**Chlorocebus sabaeus NFYC Nuclear transcription factor Y subunit gamma**

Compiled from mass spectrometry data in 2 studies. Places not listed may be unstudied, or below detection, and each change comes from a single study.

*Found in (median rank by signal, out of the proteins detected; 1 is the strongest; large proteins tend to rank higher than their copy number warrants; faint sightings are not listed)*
  COS-7 cells: no. 3400 of 7900 (1 study)
  Vero E6 cells (Chlorocebus sabaeus with Severe acute respiratory syndrome coronavirus 2): no. 3800 of 6100 (1 study)
  Vero E6 cells: no. 4300 of 6100 (1 study)